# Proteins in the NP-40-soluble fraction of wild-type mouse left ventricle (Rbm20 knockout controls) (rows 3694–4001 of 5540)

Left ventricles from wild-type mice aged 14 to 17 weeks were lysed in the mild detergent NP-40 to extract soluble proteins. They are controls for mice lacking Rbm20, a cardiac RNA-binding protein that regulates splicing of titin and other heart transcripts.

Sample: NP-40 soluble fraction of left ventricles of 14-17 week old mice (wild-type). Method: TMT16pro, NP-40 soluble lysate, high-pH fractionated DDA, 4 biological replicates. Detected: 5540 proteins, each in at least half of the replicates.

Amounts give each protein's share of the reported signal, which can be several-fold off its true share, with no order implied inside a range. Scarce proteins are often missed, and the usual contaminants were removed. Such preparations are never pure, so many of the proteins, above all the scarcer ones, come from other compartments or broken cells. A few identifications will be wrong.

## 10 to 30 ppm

| symbol | description | known location |
| --- | --- | --- |
| Ablim2 | Actin-binding LIM protein 2 | cytoplasm |
| Accs | 1-aminocyclopropane-1-carboxylate synthase-like protein 1 |  |
| Acy1 | Aminoacylase-1 | cytoplasm |
| Adam10 | Disintegrin and metalloproteinase domain-containing protein 10 | cell membrane and Golgi |
| Adpgk | ADP-dependent glucokinase | secreted |
| Ahcyl2 | Putative adenosylhomocysteinase 3 | cytoplasm and microsome |
| Ankrd13a | Ankyrin repeat domain-containing protein 13A | cell membrane and late endosome |
| Ankrd27 | Ankyrin repeat domain-containing protein 27 | early endosome and late endosome |
| Apbb2 | Amyloid beta precursor protein binding family B member 2 | endoplasmic reticulum and Golgi |
| Arap3 | Arf-GAP with Rho-GAP domain, ANK repeat and PH domain-containing protein 3 | cytoplasm and cell membrane |
| Arf5 | ADP-ribosylation factor 5 | Golgi and cytoplasm |
| Arhgap35 | Rho GTPase-activating protein 35 | cytoplasm and cytoskeleton |
| Asap1 | Arf-GAP with SH3 domain, ANK repeat and PH domain-containing protein 1 | cytoplasm and membrane |
| Asb10 | Ankyrin repeat and SOCS box protein 10 | nucleus and cytoplasm |
| Ascc1 | Activating signal cointegrator 1 complex subunit 1 | nucleus |
| Ash2l | Set1/Ash2 histone methyltransferase complex subunit ASH2 | nucleus |
| Ass1 | Argininosuccinate synthase | cytoplasm and cytosol |
| Atg5 | Autophagy protein 5 | cytoplasm and preautophagosomal structure membrane |
| Atp2b4 | Plasma membrane calcium-transporting ATPase 4 | membrane and cell projection |
| Bccip | BRCA2 and CDKN1A-interacting protein | nucleus and cytoplasm |
| Bltp3b | Bridge-like lipid transfer protein family member 3B | cytoplasm and cytosol |
| Bola3 | BolA-like protein 3 | mitochondrion |
| Bop1 | Ribosome biogenesis protein BOP1 | nucleus and nucleolus |
| C1qa | Complement C1q subcomponent subunit A | secreted and cell surface |
| C1qb | Complement C1q subcomponent subunit B | secreted and cell surface |
| C8g | Complement component C8 gamma chain | secreted and target cell membrane |
| Ca4 | Carbonic anhydrase 4 | cell membrane |
| Camk2b | Calcium/calmodulin-dependent protein kinase type II subunit beta | cytoplasm and cytoskeleton |
| Camsap2 | Calmodulin-regulated spectrin-associated protein 2 | cytoplasm and cytoskeleton |
| Cant1 | Soluble calcium-activated nucleotidase 1 | endoplasmic reticulum and Golgi |
| Casp3 | Caspase-3 | cytoplasm |
| Ccdc134 | Coiled-coil domain-containing protein 134 | endoplasmic reticulum and secreted |
| Ccdc86 | Coiled-coil domain-containing protein 86 | nucleus and chromosome |
| Ccn1 | CCN family member 1 | secreted |
| Cdc42bpg | Serine/threonine-protein kinase MRCK gamma | cytoplasm |
| Chac2 | Putative glutathione-specific gamma-glutamylcyclotransferase 2 | cytoplasm and cytosol |
| Chka | Choline kinase alpha | cytoplasm and cytosol |
| Clp1 | Polyribonucleotide 5'-hydroxyl-kinase Clp1 | nucleus |
| Cnot3 | CCR4-NOT transcription complex subunit 3 | nucleus and cytoplasm |
| Coa8 | Cytochrome c oxidase assembly factor 8 | mitochondrion |
| Cog2 | Conserved oligomeric Golgi complex subunit 2 | Golgi |
| Cog7 | Conserved oligomeric Golgi complex subunit 7 | Golgi |
| Col1a2 | Collagen alpha-2(I) chain | secreted and extracellular space |
| Colec12 | Collectin-12 | membrane |
| Commd7 | COMM domain-containing protein 7 | cytoplasmic vesicle |
| Cope | Coatomer subunit epsilon | cytoplasm and Golgi |
| Cops7b | COP9 signalosome complex subunit 7b | cytoplasm and nucleus |
| Coq4 | Ubiquinone biosynthesis protein COQ4 homolog, mitochondrial | mitochondrion |
| Cox15 | Heme A synthase COX15 | mitochondrion |
| Cox16 | Cytochrome c oxidase assembly protein COX16 homolog, mitochondrial | mitochondrion |
| Crbn | Protein cereblon | cytoplasm and nucleus |
| Crmp1 | Dihydropyrimidinase-related protein 1 | cytoplasm and cytoskeleton |
| Crybg3 | Beta/gamma crystallin domain-containing protein 3 |  |
| Ctc1 | CST complex subunit CTC1 | nucleus and chromosome |
| Ctif | CBP80/20-dependent translation initiation factor | cytoplasm and perinuclear region |
| Ctsl | Procathepsin L | lysosome and apical cell membrane |
| Cux1 | Homeobox protein cut-like 1 | nucleus |
| Dazap1 | DAZ-associated protein 1 | cytoplasm and nucleus |
| Dcaf5 | DDB1- and CUL4-associated factor 5 |  |
| Dennd10 | DENN domain-containing protein 10 | late endosome |
| Dennd1a | DENN domain-containing protein 1A | cytoplasmic vesicle and clathrin-coated vesicle membrane |
| Dennd3 | DENN domain-containing protein 3 | cytoplasm |
| Dennd5b | DENN domain-containing protein 5B | membrane |
| Deptor | DEP domain-containing mTOR-interacting protein | lysosome |
| Dkc1 | H/ACA ribonucleoprotein complex subunit DKC1 | nucleus and nucleolus |
| Dnajc9 | DnaJ homolog subfamily C member 9 | nucleus and cytoplasm |
| Dnmt3a | DNA (cytosine-5)-methyltransferase 3A | nucleus and chromosome |
| Dpf2 | Zinc finger protein ubi-d4 | nucleus and cytoplasm |
| Drap1 | Dr1-associated corepressor | nucleus |
| Dvl1 | Segment polarity protein dishevelled homolog DVL-1 | cell membrane and cytoplasm |
| Dynll1 | Dynein light chain 1, cytoplasmic | cytoplasm and cytoskeleton |
| Emg1 | Ribosomal RNA small subunit methyltransferase NEP1 | nucleus and nucleolus |
| Eogt | EGF domain-specific O-linked N-acetylglucosamine transferase | endoplasmic reticulum |
| Ephb3 | Ephrin type-B receptor 3 | cell membrane and cell projection |
| Eral1 | GTPase Era, mitochondrial | mitochondrion |
| Ergic3 | Endoplasmic reticulum-Golgi intermediate compartment protein 3 | endoplasmic reticulum and Golgi |
| Eri3 | ERI1 exoribonuclease 3 |  |
| Ero1a | ERO1-like protein alpha | endoplasmic reticulum and Golgi |
| Esrra | Steroid hormone receptor ERR1 | nucleus and cytoplasm |
| Exosc1 | Exosome complex component CSL4 | nucleus and nucleolus |
| Exosc6 | Exosome complex component MTR3 | cytoplasm and nucleus |
| Exosc7 | Exosome complex exonuclease RRP42 | nucleus and nucleolus |
| Fam120b | Constitutive coactivator of peroxisome proliferator-activated receptor gamma | nucleus |
| Fbxo3 | F-box only protein 3 | nucleus |
| Fgf1 | Fibroblast growth factor 1 | secreted and cytoplasm |
| Fhip1b | FHF complex subunit HOOK-interacting protein 1B |  |
| Frg1 | Protein FRG1 | nucleus and cajal body |
| Fyttd1 | UAP56-interacting factor | nucleus and nucleoplasm |
| Gabpa | GA-binding protein alpha chain | nucleus |
| Gapdhs | Glyceraldehyde-3-phosphate dehydrogenase, testis-specific | cytoplasm |
| Gfod1 | Glucose-fructose oxidoreductase domain-containing protein 1 | secreted |
| Gga2 | ADP-ribosylation factor-binding protein GGA2 | Golgi and endosome membrane |
| Ghdc | GH3 domain-containing protein | endoplasmic reticulum and nucleus |
| Glo1 | Lactoylglutathione lyase |  |
| Glrx2 | Glutaredoxin-2, mitochondrial | mitochondrion and nucleus |
| Gpat3 | Glycerol-3-phosphate acyltransferase 3 | endoplasmic reticulum |
| Gpn1 | GPN-loop GTPase 1 | cytoplasm and nucleus |
| Gramd4 | GRAM domain-containing protein 4 | mitochondrion and endoplasmic reticulum |
| Grk5 | G protein-coupled receptor kinase 5 | cytoplasm and nucleus |
| Gsdmd | Gasdermin-D | cytoplasm and cytosol |
| Gtf3c4 | General transcription factor 3C polypeptide 4 | nucleus |
| Gtpbp10 | GTP-binding protein 10 | nucleus and nucleolus |
| Helb | DNA helicase B | nucleus and cytoplasm |
| Hmgcs1 | Hydroxymethylglutaryl-CoA synthase, cytoplasmic | cytoplasm |
| Ifi205a | Interferon-activable protein 205-A | nucleus |
| Ifih1 | Interferon-induced helicase C domain-containing protein 1 | cytoplasm and nucleus |
| Igf2bp2 | Insulin-like growth factor 2 mRNA-binding protein 2 | nucleus and cytoplasm |
| Igfals | Insulin-like growth factor-binding protein complex acid labile subunit | secreted and extracellular space |
| Igha | Immunoglobulin heavy constant alpha |  |
| Ighv14-2 | Immunoglobulin heavy variable 14-2 |  |
| Ighv4-1 | Immunoglobulin heavy variable 4-1 |  |
| Igkv19-93 | Immunoglobulin kappa chain variable 19-93 |  |
| Igkv6-15 | Immunoglobulin kappa variable 6-15 |  |
| Igkv6-17 | Immunoglobulin kappa chain variable 6-17 |  |
| Igkv6-25 | Immunoglobulin kappa chain variable 6-25 |  |
| Ikbkb | Inhibitor of nuclear factor kappa-B kinase subunit beta | cytoplasm and nucleus |
| Inpp5k | Inositol polyphosphate 5-phosphatase K | endoplasmic reticulum and cytoplasm |
| Ints7 | Integrator complex subunit 7 | nucleus and chromosome |
| Iqsec1 | IQ motif and SEC7 domain-containing protein 1 | cytoplasm and nucleus |
| Ireb2 | Iron-responsive element-binding protein 2 | cytoplasm |
| Irf3 | Interferon regulatory factor 3 | cytoplasm and nucleus |
| Isca2 | Iron-sulfur cluster assembly 2 homolog, mitochondrial | mitochondrion |
| Itfg2 | KICSTOR complex protein ITFG2 | lysosome |
| Itih5 | Inter-alpha-trypsin inhibitor heavy chain H5 | secreted |
| Kank1 | KN motif and ankyrin repeat domains 1 | cytoplasm and cell cortex |
| Kin | DNA/RNA-binding protein KIN17 | nucleus and cytoplasm |
| Klhdc4 | Kelch domain-containing protein 4 |  |
| Klhl22 | Kelch-like protein 22 | cytoplasm and cytosol |
| Klhl24 | Kelch-like protein 24 | perikaryon and cell projection |
| Kmt5a | N-lysine methyltransferase KMT5A | nucleus and chromosome |
| Kng2 | HMW kininogen-II |  |
| Lrrc1 | Leucine-rich repeat-containing protein 1 | cytoplasm and membrane |
| Lrrc57 | Leucine-rich repeat-containing protein 57 | membrane |
| Lrrfip2 | Leucine-rich repeat flightless-interacting protein 2 |  |
| Lsg1 | Large subunit GTPase 1 homolog | cytoplasm and endoplasmic reticulum |
| Lyrm1 | LYR motif-containing protein 1 |  |
| Map3k2 | Mitogen-activated protein kinase kinase kinase 2 | cytoplasm and nucleus |
| Map3k4 | Mitogen-activated protein kinase kinase kinase 4 | cytoplasm and perinuclear region |
| Map3k7 | Mitogen-activated protein kinase kinase kinase 7 | cytoplasm and cell membrane |
| Map4k2 | Mitogen-activated protein kinase kinase kinase kinase 2 | cytoplasm and basolateral cell membrane |
| Mavs | Mitochondrial antiviral-signaling protein | mitochondrion and peroxisome |
| Mboat7 | Membrane-bound acylglycerophosphatidylinositol O-acyltransferase MBOAT7 | endoplasmic reticulum |
| Med17 | Mediator of RNA polymerase II transcription subunit 17 | nucleus |
| Mettl13 | eEF1A lysine and N-terminal methyltransferase | cytoplasm and nucleus |
| Mgme1 | Mitochondrial genome maintenance exonuclease 1 | mitochondrion |
| Mib1 | E3 ubiquitin-protein ligase MIB1 | cytoplasm and cytoskeleton |
| Micu2 | Calcium uptake protein 2, mitochondrial | mitochondrion |
| Mief1 | Mitochondrial dynamics protein MID51 | mitochondrion |
| Mix23 | Protein MIX23 |  |
| Mon1a | Vacuolar fusion protein MON1 homolog A |  |
| Mrc2 | C-type mannose receptor 2 | membrane |
| Mrm2 | rRNA methyltransferase 2, mitochondrial | mitochondrion |
| Mrpl17 | Large ribosomal subunit protein bL17m | mitochondrion |
| Mrpl30 | Large ribosomal subunit protein uL30m | mitochondrion |
| Mrpl57 | Large ribosomal subunit protein mL63 | mitochondrion |
| Mrps24 | Small ribosomal subunit protein uS3m | mitochondrion |
| Msh6 | DNA mismatch repair protein Msh6 | nucleus and chromosome |
| Msi2 | RNA-binding protein Musashi homolog 2 | cytoplasm |
| Mt1 | Metallothionein-1 |  |
| Mtg2 | Mitochondrial ribosome-associated GTPase 2 |  |
| Mthfd2l | Bifunctional methylenetetrahydrofolate dehydrogenase/cyclohydrolase 2, mitochondrial | mitochondrion |
| Mtmr10 | Myotubularin-related protein 10 |  |
| Mtmr3 | Phosphatidylinositol-3,5-bisphosphate 3-phosphatase MTMR3 | cytoplasm and cytosol |
| Mtus1 | Microtubule-associated tumor suppressor 1 homolog | mitochondrion and Golgi |
| Myadm | Myeloid-associated differentiation marker | membrane |
| Mycbp2 | E3 ubiquitin-protein ligase MYCBP2 | nucleus and cell projection |
| Myh7b | Myosin-7B | membrane |
| Naa10 | N-alpha-acetyltransferase 10 | cytoplasm and nucleus |
| Naa16 | N-alpha-acetyltransferase 16, NatA auxiliary subunit |  |
| Naglu | Alpha-N-acetylglucosaminidase |  |
| Napepld | N-acyl-phosphatidylethanolamine-hydrolyzing phospholipase D | Golgi and early endosome membrane |
| Nat9 | Alpha/beta-tubulin-N-acetyltransferase 9 |  |
| Ncam1 | Neural cell adhesion molecule 1 | cell membrane |
| Ncbp3 | Nuclear cap-binding protein subunit 3 | nucleus and cytoplasm |
| Ndufa11 | NADH dehydrogenase [ubiquinone] 1 alpha subcomplex subunit 11 | mitochondrion |
| Nectin2 | Nectin-2 | cell membrane |
| Nelfb | Negative elongation factor B | nucleus |
| Nfatc2 | Nuclear factor of activated T-cells, cytoplasmic 2 | cytoplasm and nucleus |
| Nfu1 | NFU1 iron-sulfur cluster scaffold homolog, mitochondrial | mitochondrion and cytoplasm |
| Nostrin | Nostrin | cell membrane and cytoplasmic vesicle |
| Nrbp2 | Nuclear receptor-binding protein 2 | cytoplasm |
| Nrp2 | Neuropilin-2 | membrane |
| Nsun6 | tRNA (cytosine(72)-C(5))-methyltransferase NSUN6 | cytoplasm |
| Nubp2 | Cytosolic Fe-S cluster assembly factor NUBP2 | nucleus and cytoplasm |
| Oma1 | Metalloendopeptidase OMA1, mitochondrial | mitochondrion |
| Osbp2 | Oxysterol-binding protein 2 | membrane and cytoplasmic vesicle |
| Otud7b | OTU domain-containing protein 7B | cytoplasm and nucleus |
| Pafah2 | Platelet-activating factor acetylhydrolase 2, cytoplasmic | cytoplasm and membrane |
| Parp9 | Protein mono-ADP-ribosyltransferase PARP9 | cytoplasm and cytosol |
| Pawr | PRKC apoptosis WT1 regulator protein | cytoplasm and nucleus |
| Pcbd2 | Pterin-4-alpha-carbinolamine dehydratase 2 |  |
| Pcmt1 | Protein-L-isoaspartate(D-aspartate) O-methyltransferase | cytoplasm and cytosol |
| Pdgfra | Platelet-derived growth factor receptor alpha | cell membrane and cell projection |
| Pdlim1 | PDZ and LIM domain protein 1 | cytoplasm and cytoskeleton |
| Pglyrp2 | N-acetylmuramoyl-L-alanine amidase | secreted and membrane |
| Phf5a | PHD finger-like domain-containing protein 5A | nucleus |
| Phgdh | D-3-phosphoglycerate dehydrogenase |  |
| Phospho1 | Phosphoethanolamine/phosphocholine phosphatase | extracellular vesicle |
| Pigs | GPI-anchor transamidase component PIGS | endoplasmic reticulum |
| Pik3c2b | Phosphatidylinositol-4-phosphate 3-kinase catalytic subunit type 2 beta |  |
| Pisd | Phosphatidylserine decarboxylase proenzyme, mitochondrial | mitochondrion and cytoplasm |
| Pitpnm2 | Membrane-associated phosphatidylinositol transfer protein 2 | endomembrane system and cytoplasm |
| Pnpla2 | Patatin-like phospholipase domain-containing protein 2 | lipid droplet and cell membrane |
| Polb | DNA polymerase beta | nucleus and cytoplasm |
| Pold1 | DNA polymerase delta catalytic subunit | nucleus |
| Polr2g | DNA-directed RNA polymerase II subunit RPB7 | nucleus |
| Polr2h | DNA-directed RNA polymerases I, II, and III subunit RPABC3 | nucleus and nucleolus |
| Popdc2 | Popeye domain-containing protein 2 | membrane and cell membrane |
| Ppp3cb | Serine/threonine-protein phosphatase 2B catalytic subunit beta isoform | cytoplasm |
| Pptc7 | Protein phosphatase PTC7 homolog | mitochondrion |
| Prkar2b | cAMP-dependent protein kinase type II-beta regulatory subunit | cytoplasm and cell membrane |
| Prkch | Protein kinase C eta type | cytoplasm |
| Prkd2 | Serine/threonine-protein kinase D2 | cytoplasm and cell membrane |
| Psmd14 | 26S proteasome non-ATPase regulatory subunit 14 |  |
| Psmf1 | Proteasome inhibitor PI31 subunit | cytoplasm and endoplasmic reticulum |
| Ptgis | Prostacyclin synthase | endoplasmic reticulum |
| Pts | 6-pyruvoyl tetrahydrobiopterin synthase |  |
| Pus7 | Pseudouridylate synthase 7 homolog | nucleus |
| Pyroxd1 | Pyridine nucleotide-disulfide oxidoreductase domain-containing protein 1 | nucleus and cytoplasm |
| Q80WR5 | UPF0688 protein C1orf174 homolog | nucleus |
| Q8C5K5 | Uncharacterized protein CXorf38 homolog |  |
| Q9CYI0 | Protein Njmu-R1 |  |
| Q9D937 | Uncharacterized protein C11orf98 homolog |  |
| Rab13 | Ras-related protein Rab-13 | cell membrane and cytoplasmic vesicle membrane |
| Rad21 | Double-strand-break repair protein rad21 homolog | nucleus and chromosome |
| Ralgapa2 | Ral GTPase-activating protein subunit alpha-2 | cytoplasm |
| Ranbp9 | Ran-binding protein 9 | cytoplasm and cell membrane |
| Rapgef1 | Rap guanine nucleotide exchange factor (GEF) 1 |  |
| Rbbp4 | Histone-binding protein RBBP4 | nucleus and chromosome |
| Rbbp6 | E3 ubiquitin-protein ligase RBBP6 | nucleus and nucleolus |
| Rbm22 | Pre-mRNA-splicing factor RBM22 | nucleus and cytoplasm |
| Rbm4 | RNA-binding protein 4 | nucleus and nucleolus |
| Rbm45 | RNA-binding protein 45 | cytoplasm and nucleus |
| Rbmxl1 | RNA binding motif protein, X-linked-like-1 | nucleus |
| Reep3 | Receptor expression-enhancing protein 3 | endoplasmic reticulum |
| Retn | Resistin | secreted |
| Rfk | Riboflavin kinase | cytoplasm |
| Ric8b | Chaperone Ric-8B | cytoplasm and cell cortex |
| Riok1 | Serine/threonine-protein kinase RIO1 | cytoplasm and cytosol |
| Rit1 | GTP-binding protein Rit1 | cell membrane |
| Robo4 | Roundabout homolog 4 |  |
| Rrp9 | U3 small nucleolar RNA-interacting protein 2 | nucleus and nucleolus |
| RTRAF | RNA transcription, translation and transport factor protein | nucleus and cytoplasm |
| Saraf | Store-operated calcium entry-associated regulatory factor | endoplasmic reticulum |
| Sco1 | Protein SCO1 homolog, mitochondrial | mitochondrion |
| Scrn1 | Secernin-1 | cytoplasm |
| Sdcbp | Syntenin-1 | cell junction and focal adhesion |
| Sdhc | Succinate dehydrogenase cytochrome b560 subunit, mitochondrial | mitochondrion |
| Sec24a | Protein transport protein Sec24A | cytoplasmic vesicle and copii-coated vesicle membrane |
| Sh3bp4 | SH3 domain-binding protein 4 | membrane and clathrin-coated pit |
| Sh3bp5 | SH3 domain-binding protein 5 | cytoplasmic vesicle membrane and mitochondrion |
| Sh3kbp1 | SH3 domain-containing kinase-binding protein 1 | cytoplasm and cytoskeleton |
| Slc4a4 | Electrogenic sodium bicarbonate cotransporter 1 | basolateral cell membrane and cell membrane |
| Slirp | SRA stem-loop-interacting RNA-binding protein, mitochondrial | mitochondrion and nucleus |
| Smad1 | Mothers against decapentaplegic homolog 1 | cytoplasm and nucleus |
| Smndc1 | Survival of motor neuron-related-splicing factor 30 | nucleus and cajal body |
| Snap47 | Synaptosomal-associated protein 47 | endomembrane system and cytoplasm |
| Snrpb2 | U2 small nuclear ribonucleoprotein B'' | nucleus |
| Snx12 | Sorting nexin-12 | membrane |
| Sod3 | Extracellular superoxide dismutase [Cu-Zn] | secreted and extracellular space |
| Sorcs2 | VPS10 domain-containing receptor SorCS2 | cell membrane and cell projection |
| Sphk2 | Sphingosine kinase 2 | lysosome and cytoplasm |
| Srf | Serum response factor | nucleus |
| Srpk3 | SRSF protein kinase 3 | nucleus and cytoplasm |
| Ssr1 | Translocon-associated protein subunit alpha | endoplasmic reticulum |
| Ssrp1 | FACT complex subunit SSRP1 | nucleus and chromosome |
| Stard10 | START domain-containing protein 10 | cell projection and cilium |
| Stbd1 | Starch-binding domain-containing protein 1 | preautophagosomal structure membrane and endoplasmic reticulum |
| Stx18 | Syntaxin-18 | endoplasmic reticulum and Golgi |
| Sumo2 | Small ubiquitin-related modifier 2 | nucleus and pml body |
| Syn2 | Synapsin-2 | synapse |
| Syne2 | Nesprin-2 | nucleus and sarcoplasmic reticulum membrane |
| Sypl1 | Synaptophysin-like protein 1 | cytoplasmic vesicle membrane and melanosome |
| Taok2 | Serine/threonine-protein kinase TAO2 | cytoplasmic vesicle membrane and cytoplasm |
| Tapbp | Tapasin | endoplasmic reticulum |
| Tbcel | Tubulin-specific chaperone cofactor E-like protein | cytoplasm and cytoskeleton |
| Tdrkh | Tudor and KH domain-containing protein | cytoplasm and mitochondrion |
| Tek | Angiopoietin-1 receptor | cell membrane and cell junction |
| Tex10 | Testis-expressed protein 10 | nucleus and nucleolus |
| Thumpd3 | tRNA (guanine(6)-N(2))-methyltransferase THUMP3 | cytoplasm |
| Tinagl1 | Tubulointerstitial nephritis antigen-like | secreted |
| Tlk2 | Serine/threonine-protein kinase tousled-like 2 | nucleus and nucleoplasm |
| Tmcc3 | Transmembrane and coiled-coil domain protein 3 | endoplasmic reticulum |
| Tmem41b | Transmembrane protein 41B | endoplasmic reticulum and endomembrane system |
| Tmem43 | Transmembrane protein 43 | endoplasmic reticulum and nucleus |
| Tnip1 | TNFAIP3-interacting protein 1 | cytoplasm and nucleus |
| Tprg1l | Tumor protein p63-regulated gene 1-like protein | cytoplasmic vesicle and secretory vesicle |
| Trmt1 | tRNA (guanine(26)-N(2))-dimethyltransferase | mitochondrion and nucleus |
| Trmt5 | tRNA (guanine(37)-N(1))-methyltransferase | mitochondrion and nucleus |
| Trub2 | Pseudouridylate synthase TRUB2, mitochondrial | mitochondrion |
| Tspan3 | Tetraspanin-3 | membrane |
| Tyk2 | Non-receptor tyrosine-protein kinase TYK2 |  |
| Tyw5 | tRNA wybutosine-synthesizing protein 5 |  |
| Ube2d3 | Ubiquitin-conjugating enzyme E2 D3 | cell membrane and endosome membrane |
| Ulk3 | Serine/threonine-protein kinase ULK3 | cytoplasm |
| Usp40 | Ubiquitin carboxyl-terminal hydrolase 40 |  |
| Vamp3 | Vesicle-associated membrane protein 3 | early endosome membrane and recycling endosome membrane |
| Vamp5 | Vesicle-associated membrane protein 5 | cell membrane and endomembrane system |
| Vamp8 | Vesicle-associated membrane protein 8 | lysosome and late endosome membrane |
| Wdr6 | tRNA (34-2'-O)-methyltransferase regulator WDR6 | cytoplasm |
| Ybx3 | Y-box-binding protein 3 | cytoplasm and nucleus |
| Yod1 | Ubiquitin thioesterase OTU1 | cytoplasm |
| Ypel5 | Protein yippee-like 5 | nucleus and cytoplasm |
| Zbtb7a | Zinc finger and BTB domain-containing protein 7A | nucleus |
| Zc3h11a | Zinc finger CCCH domain-containing protein 11A | nucleus |
| Zer1 | Protein zer-1 homolog |  |
| Zfyve16 | Zinc finger FYVE domain-containing protein 16 | cytoplasm and early endosome membrane |
| Znf768 | Zinc finger protein 768 | nucleus and chromosome |